## Protein content of human MDA-MB-231 breast cancer cells treated with a photoswitchable multi-kinase PROTAC [1-257 of 4896]

MDA-MB-231, a triple-negative breast cancer cell line that expresses much of the human kinome, was grown in culture and treated for 24 h with DMSO or with AP-PROTAC-2. This compound links a promiscuous kinase inhibitor to an E3 ligase ligand through a light-switchable arylazopyrazole linker. Blue light at 457 nm favours the active E isomer and UV light at 365 nm favours the less active Z isomer. All conditions are pooled here to describe what the cells contain overall, measured in whole-cell detergent lysates.

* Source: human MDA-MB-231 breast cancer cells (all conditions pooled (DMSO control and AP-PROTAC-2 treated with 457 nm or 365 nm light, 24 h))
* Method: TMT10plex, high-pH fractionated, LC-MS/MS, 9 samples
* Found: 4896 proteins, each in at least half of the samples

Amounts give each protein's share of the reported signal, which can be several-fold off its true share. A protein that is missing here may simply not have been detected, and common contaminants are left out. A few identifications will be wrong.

rank	gene_name	protein_name	amount (ppm)
1	AHNAK	Neuroblast differentiation-associated protein AHNAK	12000
2	MYH9	Myosin-9	9100
3	HSP90AA1	Heat shock protein HSP 90-alpha	8400
4	ACTB	Actin, cytoplasmic 1	7300
5	GAPDH	Glyceraldehyde-3-phosphate dehydrogenase	7100
6	EEF1A1/EEF1A1P5	Elongation factor 1-alpha 1	7000
7	DYNC1H1	Cytoplasmic dynein 1 heavy chain 1	5600
8	PKM	Pyruvate kinase PKM	5400
9	TUBA1B	Tubulin alpha-1B chain	5300
10	HSPA8	Heat shock cognate 71 kDa protein	5000
11	PLEC	Plectin	4900
12	ACTN4	Alpha-actinin-4	4600
13	MYOF	Myoferlin	4400
14	TUBB4B	Tubulin beta-4B chain	4400
15	NCL	Nucleolin	3900
16	HSPD1	60 kDa heat shock protein, mitochondrial	3400
17	RRBP1	Ribosome-binding protein 1	3300
18	EEF2	Elongation factor 2	3300
19	HSP90AB1/HSP90AB3P	Heat shock protein HSP 90-beta	3300
20	PRKDC	DNA-dependent protein kinase catalytic subunit	3100
21	ANXA2/ANXA2P2	Annexin A2	3000
22	YWHAZ	14-3-3 protein zeta/delta	3000
23	IQGAP1	Ras GTPase-activating-like protein IQGAP1	3000
24	ACTN1	Alpha-actinin-1	3000
25	TLN1	Talin-1	2900
26	LDHA	L-lactate dehydrogenase A chain	2800
27	HSP90B1	Endoplasmin	2800
28	FASN	Fatty acid synthase	2700
29	SPTAN1	Spectrin alpha chain, non-erythrocytic 1	2700
30	CLTC	Clathrin heavy chain 1	2700
31	MAP4	Microtubule-associated protein 4	2600
32	HSPA5	Endoplasmic reticulum chaperone BiP	2600
33	CFL1	Cofilin-1	2500
34	FLNA	Filamin-A	2400
35	MSN	Moesin	2400
36	HSPA9	Stress-70 protein, mitochondrial	2400
37	ALDOA	Fructose-bisphosphate aldolase A	2400
38	HSPA4	Heat shock 70 kDa protein 4	2300
39	ANXA5	Annexin A5	2300
40	SPTBN1	Spectrin beta chain, non-erythrocytic 1	2100
41	LCP1	Plastin-2	2100
42	CANX	Calnexin	2100
43	ANXA6	Annexin A6	2100
44	KTN1	Kinectin	2000
45	MTHFD1	C-1-tetrahydrofolate synthase, cytoplasmic	2000
46	YWHAE	14-3-3 protein epsilon	1900
47	KIF5B	Kinesin-1 heavy chain	1900
48	ENO1	Alpha-enolase	1900
49	PFN1	Profilin-1	1900
50	P4HB	Protein disulfide-isomerase	1900
51	ACLY	ATP-citrate synthase	1800
52	CALR	Calreticulin	1800
53	CKAP5	Cytoskeleton-associated protein 5	1800
54	VCL	Vinculin	1800
55	NPM1	Nucleophosmin	1800
56	STIP1	Stress-induced-phosphoprotein 1	1800
57	VIM	Vimentin	1800
58	GCN1	Stalled ribosome sensor GCN1	1800
59	PDIA4	Protein disulfide-isomerase A4	1800
60	PPIA	Peptidyl-prolyl cis-trans isomerase A	1700
61	EIF4A1	Eukaryotic initiation factor 4A-I	1700
62	EEF1G	Elongation factor 1-gamma	1700
63	LMNA	Prelamin-A/C	1700
64	PYGL	Glycogen phosphorylase, liver form	1700
65	FLNB	Filamin-B	1700
66	PGK1	Phosphoglycerate kinase 1	1600
67	CCT8	T-complex protein 1 subunit theta	1600
68	CAP1	Adenylyl cyclase-associated protein 1	1600
69	TUBB	Tubulin beta chain	1600
70	EIF3A	Eukaryotic translation initiation factor 3 subunit A	1500
71	LRPPRC	Leucine-rich PPR motif-containing protein, mitochondrial	1500
72	H1-4	Histone H1.4	1500
73	NME2	Nucleoside diphosphate kinase B	1500
74	EIF4G1	Eukaryotic translation initiation factor 4 gamma 1	1500
75	PDIA3	Protein disulfide-isomerase A3	1500
76	TFRC	Transferrin receptor protein 1	1400
77	CSE1L	Exportin-2	1400
78	TKT	Transketolase	1400
79	CCT2	T-complex protein 1 subunit beta	1400
80	MAP1B	Microtubule-associated protein 1B	1400
81	ANXA1	Annexin A1	1400
82	ATP5F1A	ATP synthase F(1) complex subunit alpha, mitochondrial	1400
83	MYH10	Myosin-10	1400
84	HNRNPU	Heterogeneous nuclear ribonucleoprotein U	1400
85	TPM3	Tropomyosin alpha-3 chain	1300
86	CCT5	T-complex protein 1 subunit epsilon	1300
87	XRCC5	X-ray repair cross-complementing protein 5	1300
88	PRPF8	Pre-mRNA-processing-splicing factor 8	1300
89	XRCC6	X-ray repair cross-complementing protein 6	1300
90	PDCD6IP	Programmed cell death 6-interacting protein	1300
91	VCP	Transitional endoplasmic reticulum ATPase	1300
92	PFKP	ATP-dependent 6-phosphofructokinase, platelet type	1300
93	TPI1	Triosephosphate isomerase	1300
94	LDHB	L-lactate dehydrogenase B chain	1300
95	PRDX1	Peroxiredoxin-1	1300
96	SND1	Staphylococcal nuclease domain-containing protein 1	1300
97	HSPH1	Heat shock protein 105 kDa	1300
98	GPI	Glucose-6-phosphate isomerase	1300
99	RPL3	Large ribosomal subunit protein uL3	1300
100	DST	Dystonin	1300
101	ATP1A1	Sodium/potassium-transporting ATPase subunit alpha-1	1200
102	AHNAK2	Protein AHNAK2	1200
103	LGALS1	Galectin-1	1200
104	KHSRP	Far upstream element-binding protein 2	1200
105	TAGLN2	Transgelin-2	1200
106	EPRS1	Bifunctional glutamate/proline--tRNA ligase	1200
107	CCT7	T-complex protein 1 subunit eta	1200
108	RAB1B/RAB1C	Ras-related protein Rab-1B	1200
109	LARS1	Leucine--tRNA ligase, cytoplasmic	1200
110	NAMPT	Nicotinamide phosphoribosyltransferase	1200
111	HSPA1A/HSPA1B	Heat shock 70 kDa protein 1A	1200
112	SNRNP200	U5 small nuclear ribonucleoprotein 200 kDa helicase	1200
113	IPO5	Importin-5	1200
114	SMC2	Structural maintenance of chromosomes protein 2	1100
115	TARS1	Threonine--tRNA ligase 1, cytoplasmic	1100
116	HMGB1/HMGB1P1	High mobility group protein B1	1100
117	HNRNPK	Heterogeneous nuclear ribonucleoprotein K	1100
118	WDR1	WD repeat-containing protein 1	1100
119	CCT6A	T-complex protein 1 subunit zeta	1100
120	EZR	Ezrin	1100
121	CKAP4	Cytoskeleton-associated protein 4	1100
122	VDAC1	Non-selective voltage-gated ion channel VDAC1	1100
123	PABPC1/PABPC3	Polyadenylate-binding protein 1	1100
124	HNRNPM	Heterogeneous nuclear ribonucleoprotein M	1100
125	EEA1	Early endosome antigen 1	1100
126	CAST	Calpastatin	1100
127	CALU	Calumenin	1100
128	UBA1	Ubiquitin-like modifier-activating enzyme 1	1100
129	MACF1	Microtubule-actin cross-linking factor 1, isoforms 1/2/3/4/5	1100
130	RPL4	Large ribosomal subunit protein uL4	1100
131	PAICS	Bifunctional phosphoribosylaminoimidazole carboxylase/phosphoribosylaminoimidazole succinocarboxamide synthetase	1100
132	SERBP1	SERPINE1 mRNA-binding protein 1	1100
133	PSMC3	26S proteasome regulatory subunit 6A	1100
134	FKBP4	Peptidyl-prolyl cis-trans isomerase FKBP4	1100
135	ARHGDIA	Rho GDP-dissociation inhibitor 1	1100
136	PARP1	Poly [ADP-ribose] polymerase 1	1100
137	TCP1	T-complex protein 1 subunit alpha	1100
138	EIF4B	Eukaryotic translation initiation factor 4B	1100
139	HNRNPA1/HNRNPA1L2	Heterogeneous nuclear ribonucleoprotein A1	1100
140	CCT3	T-complex protein 1 subunit gamma	1100
141	GDI2	Rab GDP dissociation inhibitor beta	1000
142	EIF3B	Eukaryotic translation initiation factor 3 subunit B	1000
143	PA2G4	Proliferation-associated protein 2G4	1000
144	CLIC1	Chloride intracellular channel protein 1	1000
145	KPNB1	Importin subunit beta-1	1000
146	PRKCSH	Glucosidase 2 subunit beta	1000
147	CNN3	Calponin-3	1000
148	CAPG	Macrophage-capping protein	990
149	VARS1	Valine--tRNA ligase	990
150	ANLN	Anillin	980
151	GANAB	Neutral alpha-glucosidase AB	970
152	DDX46	Probable ATP-dependent RNA helicase DDX46	970
153	COPA	Coatomer subunit alpha	970
154	NUDC	Nuclear migration protein nudC	960
155	TPR	Nucleoprotein TPR	960
156	DNMT1	DNA (cytosine-5)-methyltransferase 1	960
157	KRT8	Keratin, type II cytoskeletal 8	960
158	SF3B2	Splicing factor 3B subunit 2	950
159	EEF1D	Elongation factor 1-delta	950
160	EIF4G2	Eukaryotic translation initiation factor 4 gamma 2	950
161	EIF5B	Eukaryotic translation initiation factor 5B	950
162	PSMD2	26S proteasome non-ATPase regulatory subunit 2	950
163	HNRNPA2B1	Heterogeneous nuclear ribonucleoproteins A2/B1	940
164	PRRC2C	Protein PRRC2C	940
165	HNRNPH1	Heterogeneous nuclear ribonucleoprotein H	940
166	ITGB1	Integrin beta-1	940
167	DPYSL2	Dihydropyrimidinase-related protein 2	930
168	CACYBP	Calcyclin-binding protein	930
169	SSB	Lupus La protein	920
170	TALDO1	Transaldolase	920
171	PLIN3	Perilipin-3	920
172	SF3B1	Splicing factor 3B subunit 1	920
173	IPO7	Importin-7	920
174	HDLBP	Vigilin	920
175	YARS1	Tyrosine--tRNA ligase, cytoplasmic	910
176	DDX5	Probable ATP-dependent RNA helicase DDX5	910
177	SRRM2	Serine/arginine repetitive matrix protein 2	910
178	AARS1	Alanine--tRNA ligase, cytoplasmic	900
179	ATP5F1B	ATP synthase F(1) complex subunit beta, mitochondrial	900
180	SLK	STE20-like serine/threonine-protein kinase	900
181	SYNCRIP	Heterogeneous nuclear ribonucleoprotein Q	900
182	UPF1	Regulator of nonsense transcripts 1	890
183	MCM3	DNA replication licensing factor MCM3	890
184	CDC37	Hsp90 co-chaperone Cdc37	880
185	CCT4	T-complex protein 1 subunit delta	880
186	RPL5	Large ribosomal subunit protein uL18	880
187	BZW1	eIF5-mimic protein 2	880
188	SFPQ	Splicing factor, proline- and glutamine-rich	880
189	IMPDH2	Inosine-5'-monophosphate dehydrogenase 2	870
190	ATIC	Bifunctional purine biosynthesis protein ATIC	860
191	RPS3	Small ribosomal subunit protein uS3	860
192	RPN1	Dolichyl-diphosphooligosaccharide--protein glycosyltransferase subunit 1	860
193	MDH2	Malate dehydrogenase, mitochondrial	860
194	YWHAG	14-3-3 protein gamma	850
195	SUPT16H	FACT complex subunit SPT16	850
196	COPB1	Coatomer subunit beta	850
197	GOT1	Aspartate aminotransferase, cytoplasmic	840
198	PLS3	Plastin-3	840
199	PGM1	Phosphoglucomutase-1	840
200	DDX1	ATP-dependent RNA helicase DDX1	840
201	PSMC2	26S proteasome regulatory subunit 7	830
202	CD44	CD44 antigen	820
203	ATP2A2	Sarcoplasmic/endoplasmic reticulum calcium ATPase 2	820
204	SMC4	Structural maintenance of chromosomes protein 4	820
205	DLD	Dihydrolipoyl dehydrogenase, mitochondrial	820
206	DDB1	DNA damage-binding protein 1	820
207	EEF1B2	Elongation factor 1-beta	820
208	MAPRE1	Microtubule-associated protein RP/EB family member 1	810
209	TRIM28	Transcription intermediary factor 1-beta	810
210	QARS1	Glutamine--tRNA ligase	810
211	AP2B1	AP-2 complex subunit beta	810
212	HK1	Hexokinase-1	810
213	HSPB1	Heat shock protein beta-1	810
214	HYOU1	Hypoxia up-regulated protein 1	800
215	RPS3A	Small ribosomal subunit protein eS1	800
216	AHCY	Adenosylhomocysteinase	790
217	COPB2	Coatomer subunit beta'	790
218	XPO1	Exportin-1	790
219	DIAPH1	Protein diaphanous homolog 1	790
220	SRP72	Signal recognition particle subunit SRP72	790
221	HUWE1	E3 ubiquitin-protein ligase HUWE1	780
222	RPLP0/RPLP0P6	Large ribosomal subunit protein uL10	780
223	HADHA	Trifunctional enzyme subunit alpha, mitochondrial	780
224	TOP1	DNA topoisomerase 1	780
225	TCOF1	Treacle protein	780
226	SFN	14-3-3 protein sigma	770
227	HDGF	Hepatoma-derived growth factor	770
228	PGD	6-phosphogluconate dehydrogenase, decarboxylating	770
229	MYO6	Unconventional myosin-VI	770
230	EIF2S1	Eukaryotic translation initiation factor 2 subunit 1	770
231	SLC25A6	ADP/ATP translocase 3	770
232	GARS1	Glycine--tRNA ligase	770
233	RPS27A/UBC/UBB/…	Ubiquitin-ribosomal protein eS31 fusion protein	770
234	THBS1	Thrombospondin-1	770
235	MYL12B/MYL12A	Myosin regulatory light chain 12B	760
236	HMGB2	High mobility group protein B2	760
237	DARS1	Aspartate--tRNA ligase, cytoplasmic	750
238	PRDX6	Peroxiredoxin-6	750
239	GSTP1	Glutathione S-transferase P	750
240	AHSA1	Activator of 90 kDa heat shock protein ATPase homolog 1	750
241	RPSA	Small ribosomal subunit protein uS2	740
242	THRAP3	Thyroid hormone receptor-associated protein 3	740
243	TUFM	Elongation factor Tu, mitochondrial	740
244	ACTR3	Actin-related protein 3	740
245	CAND1	Cullin-associated NEDD8-dissociated protein 1	730
246	RPS2	Small ribosomal subunit protein uS5	730
247	RPS17	Small ribosomal subunit protein eS17	730
248	CHD4	Chromodomain-helicase-DNA-binding protein 4	730
249	NONO	Non-POU domain-containing octamer-binding protein	730
250	NCAPD2	Condensin complex subunit 1	720
251	ABCF1	ATP-binding cassette sub-family F member 1	720
252	RAN	GTP-binding nuclear protein Ran	720
253	DHX9	ATP-dependent RNA helicase A	720
254	RARS1	Arginine--tRNA ligase, cytoplasmic	720
255	ACTC1/ACTA1/ACTA2/…	Actin, alpha cardiac muscle 1	720
256	KLC1	Kinesin light chain 1	720
257	GLUD1/GLUD2	Glutamate dehydrogenase 1, mitochondrial	720

The most abundant proteins are the usual cytoskeletal and housekeeping proteins of an adherent, migratory cancer cell. They include the scaffolds AHNAK and plectin, non-muscle myosin-9, actin, tubulins, alpha-actinins, talin and filamin A, together with glycolytic enzymes such as GAPDH, pyruvate kinase and lactate dehydrogenase A, and chaperones such as HSP90 and HSC70. Myoferlin and annexin A2 also rank high, consistent with the mesenchymal, invasive character of this line. Values are each protein's share of the total measured intensity, not absolute amounts.